## MESD – LRP chaperone MESD in Homo sapiens (entries 1 to 242 of 968)

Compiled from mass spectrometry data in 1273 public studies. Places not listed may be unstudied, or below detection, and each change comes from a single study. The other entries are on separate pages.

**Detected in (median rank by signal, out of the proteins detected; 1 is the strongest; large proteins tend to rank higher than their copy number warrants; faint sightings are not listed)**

chorionic villus [rank 36 of 680 (1 study)]
2-cell embryo [rank 240 of 6100 (1 study)]
germinal vesicle oocytes [rank 290 of 6000 (1 study)]
blastocyst [rank 390 of 5800 (1 study)]
telencephalic organoids [rank 410 of 5900 (1 study)]
VL-17A cells [rank 440 of 6100 (1 study)]
bone marrow plasma cells [rank 400 of 4900 (2 studies, 300 to 500)]
N/TERT-1 keratinocytes [rank 480 of 6900 (1 study)]
Calu-3 cells [rank 550 of 7400 (2 studies, 430 to 670)]
OV231 cells [rank 540 of 7200 (1 study)]
PEO1 cells [rank 510 of 6300 (1 study)]
Huh7 cells (Homo sapiens with Severe acute respiratory syndrome coronavirus 2) [rank 500 of 5900 (2 studies, 370 to 630)]
KM12C cells [rank 540 of 6800 (1 study)]
microglia [rank 600 of 7200 (1 study)]
neural stem cells [rank 650 of 8400 (2 studies, 600 to 700)]
aortic smooth muscle cells [rank 550 of 5300 (1 study)]
ERα-CALUX cells [rank 530 of 4700 (1 study)]
lymphoma cell lines [rank 740 of 9100 (1 study)]
293T cells (Homo sapiens with Severe acute respiratory syndrome coronavirus 2) [rank 680 of 7600 (1 study)]
metastatic pancreatic ductal adenocarcinoma tumor [rank 660 of 7000 (1 study)]
BT40 cells [rank 540 of 4600 (1 study)]
CaOV3 cells [rank 570 of 5000 (1 study)]
Huh7 cells (Homo sapiens with MERS coronavirus) [rank 660 of 6900 (1 study)]
451Lu cells [rank 510 of 4000 (1 study)]
Merkel cell carcinoma xenograft tumor (Homo sapiens with Mus musculus) [rank 850 of 11000 (1 study)]
limbal epithelial stem cells [rank 530 of 4100 (1 study)]
cervical squamous cell carcinoma cells [rank 660 of 6300 (1 study)]
1411H cells [rank 390 of 2100 (1 study)]
pericytes (Homo sapiens with Severe acute respiratory syndrome coronavirus 2) [rank 690 of 6500 (1 study)]
Huh7 cells (Homo sapiens with SARS coronavirus) [rank 690 of 6500 (1 study)]
QH cells [rank 510 of 3500 (1 study)]
SU.86.86 cells [rank 780 of 7900 (1 study)]
leukemic stem/progenitor cells [rank 780 of 7800 (1 study)]
lymph node [rank 400 of 2000 (1 study)]
TT cells [rank 810 of 8100 (1 study)]
pheochromocytoma cells [rank 540 of 3600 (1 study)]
colon goblet cells [rank 750 of 6800 (1 study)]
IGROV1 cells [rank 680 of 5200 (1 study)]
IMR-90 cells [rank 810 of 7500 (1 study)]
iPSC-derived cardioids [rank 640 of 4600 (1 study)]
OV81.2 cells [rank 810 of 7200 (1 study)]
MKN45 cells [rank 480 of 2400 (1 study)]
skin-derived mast cells [rank 620 of 4100 (1 study)]
Huh7 cells [rank 830 of 7200 (11 studies, middle half 570 to 1100)]
Ishikawa cells [rank 720 of 5400 (2 studies, 650 to 780)]
iPSC-derived dopaminergic neurons [rank 920 of 8800 (1 study)]
mobilized peripheral blood CD34+ cells [rank 900 of 8300 (1 study)]
NUGC-4 cells [rank 480 of 2300 (1 study)]
choroid plexus organoids [rank 790 of 6300 (1 study)]
CuFi-5 cells [rank 600 of 3700 (1 study)]
pericytes [rank 800 of 6500 (1 study)]
fibroblasts (Homo sapiens with Human betaherpesvirus 5) [rank 830 of 6900 (1 study)]
HEK293A cells [rank 670 of 4400 (1 study)]
HEL cells [rank 750 of 5500 (1 study)]
SiHa cells (Homo sapiens with Human papillomavirus type 16) [rank 630 of 3900 (1 study)]
OMM2.3 cells [rank 580 of 3300 (1 study)]
3D bone model [rank 590 of 3300 (1 study)]
neural progenitor cells [rank 820 of 6500 (4 studies, 670 to 1500)]
HFFF2 cells (Homo sapiens with Human betaherpesvirus 5) [rank 840 of 6800 (1 study)]
pericytes (Homo sapiens with Human immunodeficiency virus 1 with Severe acute respiratory syndrome coronavirus 2) [rank 820 of 6500 (1 study)]
transplanted colon organoids [rank 700 of 4700 (1 study)]
SF188 cells [rank 540 of 2800 (1 study)]
bone marrow [rank 630 of 3800 (2 studies, 500 to 760)]
double-positive cells [rank 780 of 5800 (1 study)]
RERF-LC-KJ cells [rank 590 of 3300 (1 study)]
WM239A cells [rank 890 of 7200 (1 study)]
Calu-3 cells (Homo sapiens with Severe acute respiratory syndrome coronavirus 2) [rank 910 of 7400 (4 studies, 600 to 1600)]
NBL-S cells [rank 660 of 3900 (1 study)]
astrocytes (Homo sapiens with Human immunodeficiency virus 1 with Severe acute respiratory syndrome coronavirus 2) [rank 800 of 5600 (1 study)]
HFF-1 cells (Homo sapiens with Human betaherpesvirus 5) [rank 770 of 5100 (1 study)]
AGS cells [rank 790 of 5300 (3 studies, 600 to 990)]
EA.hy926 cells [rank 970 of 7900 (2 studies, 800 to 1100)]
prostate cancer organoids [rank 920 of 7100 (1 study)]
stem cell-derived islets [rank 760 of 4700 (1 study)]
colon cancer cells [rank 870 of 6100 (1 study)]
BT12 cells [rank 540 of 2400 (1 study)]
HepG2 cells [rank 870 of 6000 (20 studies, middle half 750 to 1100)]
KM12SM cells [rank 920 of 6700 (1 study)]
gingival epithelial cells [rank 380 of 1100 (1 study)]
KURAMOCHI cells [rank 810 of 5100 (1 study)]
MEG-01 cells [rank 980 of 7300 (2 studies, 340 to 1600)]
tumor-associated macrophages [rank 780 of 4700 (2 studies, 430 to 1100)]
iPSC-derived astrocytes [rank 950 of 6800 (4 studies, 480 to 1400)]
SK-MEL-28 cells [rank 960 of 7000 (2 studies, 870 to 1100)]
H1944 cells [rank 590 of 2700 (1 study)]
pluripotent stem cells [rank 870 of 5600 (1 study)]
valve interstitial cells [rank 1000 of 7600 (1 study)]
amnion [rank 530 of 2100 (1 study)]
giant cell tumor of bone cells [rank 980 of 7000 (1 study)]
osteoblasts [rank 990 of 7100 (1 study)]
A549 cells (Homo sapiens with Influenza A virus) [rank 990 of 7100 (4 studies, 840 to 1100)]
HAP1 cells [rank 1000 of 7000 (12 studies, middle half 820 to 1800)]
intermediate monocytes [rank 770 of 4100 (1 study)]
HepAD38 cells [rank 800 of 4400 (1 study)]
HMC3 cells [rank 1100 of 8100 (2 studies, 800 to 1400)]
mammary epithelial and breast cancer cell lines [rank 790 of 4300 (1 study)]
fibroblasts (Homo sapiens with human cytomegalovirus) [rank 980 of 6600 (1 study)]
A549-ACE2 cells (Homo sapiens with Severe acute respiratory syndrome-related coronavirus) [rank 910 of 5700 (1 study)]
neurons [rank 920 of 5800 (1 study)]
OMM2.5 cells [rank 710 of 3400 (1 study)]
prostate cancer cells [rank 1100 of 8400 (2 studies, 750 to 1500)]
A549-ACE2 cells [rank 930 of 5700 (3 studies, 770 to 1800)]
lentoid bodies [rank 1100 of 8700 (1 study)]
iPSC-derived midbrain dopaminergic neurons [rank 1000 of 6800 (2 studies, 840 to 1200)]
PANC-1 and stellate cell co-culture [rank 580 of 2200 (1 study)]
chorionic villi [rank 420 of 1100 (2 studies, 330 to 510)]
synovial fibroblasts [rank 800 of 4100 (2 studies, 650 to 940)]
dental pulp stem cells [rank 820 of 4400 (1 study)]
NCI-H1568 cells [rank 1100 of 7200 (1 study)]
astrocytes (Homo sapiens with Severe acute respiratory syndrome coronavirus 2) [rank 940 of 5600 (1 study)]
pancreatic cancer cells [rank 1000 of 6300 (3 studies, 730 to 3700)]
rectal cancer [rank 800 of 4000 (1 study)]
BE(2)-C cells [rank 940 of 5400 (2 studies, 860 to 1000)]
decidua [rank 550 of 1900 (1 study)]
AML cells [rank 990 of 6000 (3 studies, 230 to 1100)]
podocytes [rank 690 of 2900 (1 study)]
mature monocyte-derived dendritic cells (Homo sapiens with human herpesvirus 2) [rank 800 of 3800 (1 study)]
A549 cells (Homo sapiens with Influenza B virus) [rank 940 of 5300 (1 study)]
articular chondrocytes [rank 1100 of 7200 (1 study)]
OPM-2 cells [rank 1200 of 8100 (1 study)]
TEX cells [rank 1100 of 6800 (1 study)]
dermal fibroblasts [rank 950 of 5300 (10 studies, middle half 700 to 1200)]
ES-2 cells [rank 910 of 4800 (1 study)]
iPSC-derived macrophages [rank 880 of 4500 (4 studies, 450 to 2100)]
A549-ACE2 cells (Homo sapiens with Severe acute respiratory syndrome coronavirus 2) [rank 990 of 5700 (3 studies, 960 to 1800)]
BeWo b30 cells [rank 840 of 4000 (1 study)]
cholangiocytes [rank 1100 of 7500 (1 study)]
293T cells [rank 970 of 5400 (2 studies, 670 to 1300)]
neuroblastoma cells [rank 640 of 2300 (2 studies, 290 to 980)]
placenta [rank 530 of 1600 (3 studies, 200 to 840)]
HFF-1 cells [rank 910 of 4700 (4 studies, 820 to 1500)]
Hs68 cells [rank 450 of 1200 (1 study)]
hTERT-BJ-5ta fibroblasts [rank 640 of 2300 (1 study)]
cultured cancer cells [rank 1200 of 8300 (1 study)]
HFE145 cells [rank 660 of 2400 (1 study)]
skin tumor [rank 1100 of 6500 (1 study)]
T2 cells [rank 930 of 4700 (1 study)]
anterior lens capsule [rank 1000 of 5500 (1 study)]
SNU-C5 cells (Homo sapiens with Escherichia coli) [rank 1300 of 9100 (1 study)]
SGBS preadipocytes [rank 700 of 2600 (1 study)]
DKFZ-BT40 cells [rank 1000 of 5600 (1 study)]
exocrine pancreas [rank 1000 of 5800 (2 studies, 440 to 1700)]
umbilical vein endothelial cells [rank 1000 of 5400 (5 studies, 720 to 3200)]
melanoma [rank 1200 of 7300 (3 studies, 1100 to 1400)]
bone marrow mesenchymal stromal cells [rank 960 of 4800 (2 studies, 770 to 1100)]
DKFZ-BT66 cells [rank 1000 of 5700 (1 study)]
A2780 cells [rank 1100 of 6100 (4 studies, 590 to 1400)]
JSQ-3 cells [rank 790 of 3300 (1 study)]
induced hepatocytes [rank 1100 of 5900 (1 study)]
cerebral organoids [rank 1100 of 5700 (8 studies, middle half 1000 to 1500)]
SCC-25 cells [rank 800 of 3300 (1 study)]
iPSC-derived astrocytes (Homo sapiens with JC polyomavirus) [rank 1200 of 7600 (1 study)]
temporal artery [rank 900 of 4200 (1 study)]
brain organoids (Homo sapiens with Oropouche virus) [rank 1000 of 5200 (1 study)]
cytotrophoblast progenitor cells [rank 760 of 2900 (1 study)]
PNT1A cells [rank 1000 of 5300 (1 study)]
1321N1 cells [rank 1500 of 11000 (1 study)]
SNU-C5 cells [rank 1300 of 8000 (1 study)]
monocyte-derived mature dendritic cells (Homo sapiens with Human alphaherpesvirus 2) [rank 880 of 3900 (1 study)]
fibroblasts [rank 1100 of 5700 (6 studies, 410 to 2100)]
AC16 cells (Homo sapiens with Severe acute respiratory syndrome coronavirus 2) [rank 930 of 4400 (1 study)]
prostate [rank 960 of 4700 (2 studies, 220 to 1700)]
differentiated neural progenitor cells [rank 1100 of 5900 (1 study)]
iPSC-derived skeletal muscle cells [rank 480 of 1200 (1 study)]
VCaP cells [rank 1100 of 6300 (2 studies, 770 to 1500)]
occipital artery [rank 920 of 4200 (1 study)]
hepatic stellate cells [rank 1200 of 6400 (1 study)]
LX-2 cells [rank 1200 of 7300 (2 studies, 1100 to 1300)]
NLF cells [rank 860 of 3600 (1 study)]
Caco-2 cells [rank 1000 of 5200 (5 studies, 930 to 1700)]
monocyte-derived mature dendritic cells [rank 910 of 3900 (1 study)]
iPSC-derived neural cells [rank 1300 of 8300 (1 study)]
A431 cells [rank 1100 of 6200 (4 studies, 990 to 1300)]
MFM223 and MDA-MB-231 cells [rank 1200 of 6900 (1 study)]
acute myeloid leukemia cells [rank 960 of 4300 (1 study)]
luminal progenitor cells [rank 1100 of 5800 (1 study)]
BLM cells [rank 1300 of 7700 (1 study)]
iPSC-derived endothelial cells [rank 1200 of 6700 (1 study)]
thyroid gland [rank 940 of 4000 (3 studies, 860 to 960)]
ARPE-19 cells [rank 1200 of 6600 (2 studies, 970 to 1400)]
colon organoids [rank 870 of 3300 (3 studies, 570 to 1900)]
granulosa cells [rank 950 of 4000 (4 studies, 840 to 1100)]
neuroepithelial stem cells [rank 850 of 3200 (1 study)]
OKF6/TERT1 cells [rank 970 of 4100 (1 study)]
monocyte-derived mature dendritic cells (Homo sapiens with Human alphaherpesvirus 1) [rank 940 of 3900 (1 study)]
Hep3B2.1-7 cells [rank 1200 of 6600 (1 study)]
NCI-H23 cells [rank 1200 of 6100 (2 studies, 1100 to 1300)]
A549 cells [rank 1200 of 6200 (30 studies, middle half 810 to 1300)]
platelets [rank 900 of 3500 (5 studies, 670 to 1800)]
HT-1080 cells [rank 1100 of 5000 (5 studies, 860 to 1300)]
low-grade serous ovarian carcinoma cell lines [rank 1100 of 5500 (1 study)]
AC16 cells [rank 1200 of 6500 (2 studies, 1200 to 1300)]
colorectal cancer organoids [rank 1200 of 6200 (3 studies, 580 to 2100)]
LP-1 cells [rank 1400 of 8100 (1 study)]
LS180 cells [rank 1600 of 11000 (1 study)]
HCC1937 cells [rank 980 of 4100 (1 study)]
skin organoid epidermis [rank 1300 of 7100 (1 study)]
liver spheroids [rank 940 of 3700 (2 studies, 930 to 940)]
cartilage chondrocytes [rank 860 of 3100 (1 study)]
MCF7 cells [rank 1000 of 4600 (33 studies, middle half 810 to 1400)]
thoracic aorta [rank 1300 of 6800 (1 study)]
JHOC-5 cells [rank 1300 of 6900 (2 studies, 780 to 1800)]
NIH:OVCAR-3 cells [rank 1100 of 4900 (1 study)]
osteosarcoma cells [rank 1300 of 7100 (1 study)]
RPMI-8226 cells [rank 1100 of 4900 (3 studies, 690 to 1700)]
NT2-D1 cells [rank 1100 of 4800 (1 study)]
induced pluripotent stem cells [rank 1300 of 7300 (18 studies, middle half 1100 to 1900)]
pancreatic ductal adenocarcinoma xenograft (Homo sapiens with Mus musculus) [rank 830 of 2800 (1 study)]
coronary artery smooth muscle cells [rank 950 of 3600 (2 studies, 930 to 960)]
retinal pigment epithelium [rank 1300 of 7100 (1 study)]
SNU-387 cells [rank 1300 of 6300 (2 studies, 1200 to 1300)]
monocyte-derived macrophages [rank 990 of 3900 (10 studies, middle half 760 to 1200)]
HBLAK cells [rank 780 of 2400 (1 study)]
gastric cancer cell lines [rank 1400 of 7500 (1 study)]
C-28/I2 cells [rank 990 of 3800 (1 study)]
blood serum [rank 580 of 1300 (1 study)]
A549-hACE2 cells (Homo sapiens with Severe acute respiratory syndrome coronavirus 2) [rank 1300 of 6700 (1 study)]
lung microvascular endothelial cells [rank 1100 of 4600 (1 study)]
SaOS-2 cells [rank 1200 of 5400 (2 studies, 1100 to 1200)]
HFF-1 cells (Homo sapiens with Monkeypox virus) [rank 880 of 3000 (1 study)]
A549-hACE2 cells [rank 1300 of 6700 (1 study)]
CD4+ CAR-T cells [rank 1200 of 5100 (1 study)]
HFFF-TERT fibroblasts (Homo sapiens with Human betaherpesvirus 5) [rank 1400 of 7000 (2 studies, 1200 to 1500)]
iPSC-derived microglia [rank 1100 of 4800 (4 studies, 880 to 1300)]
T-ALL cells [rank 1100 of 4800 (2 studies, 780 to 1500)]
HSC-6 cells [rank 920 of 3200 (1 study)]
pancreatic neuroendocrine neoplasm [rank 1400 of 7000 (1 study)]
LGG275 astrocytoma cells [rank 1200 of 5300 (1 study)]
LPS141 cells [rank 1300 of 6600 (1 study)]
peripheral blood mononuclear cells [rank 1300 of 5900 (5 studies, 730 to 2800)]
Huh7 cells (Homo sapiens with Poliovirus) [rank 690 of 1800 (1 study)]
NB1 cells [rank 1500 of 8300 (2 studies, 1200 to 1800)]
bronchial epithelial cells (Homo sapiens with Severe acute respiratory syndrome-related coronavirus) [rank 1200 of 5400 (1 study)]
AML blasts [rank 1200 of 5800 (2 studies, 1200 to 1300)]
GAMG cells [rank 1400 of 7000 (2 studies, 1300 to 1400)]
dermal microvascular endothelial cells [rank 1300 of 6700 (2 studies, 850 to 1800)]
thyroid [rank 730 of 1900 (2 studies, 660 to 790)]
U937 cells [rank 1200 of 5400 (6 studies, 610 to 1700)]
SK-MEL-2 cells [rank 1300 of 6600 (1 study)]
astrocytes [rank 1200 of 4800 (2 studies, 970 to 1300)]
patient-derived glioblastoma cells [rank 1100 of 4100 (1 study)]
THP-1 macrophages (Homo sapiens with Vaccinia virus) [rank 1400 of 7200 (1 study)]